# Carboxyibuprofen

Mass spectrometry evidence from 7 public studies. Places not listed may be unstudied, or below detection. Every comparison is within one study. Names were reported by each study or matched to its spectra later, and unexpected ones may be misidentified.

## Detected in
  urine (Homo sapiens) [3 studies]
  blood plasma (Homo sapiens) [1 study]
  feces (Homo sapiens) [1 study]
  intestinal lumen (Homo sapiens) [1 study]
  stool (Homo sapiens) [1 study]
  feces (microbial community with Homo sapiens) [1 study]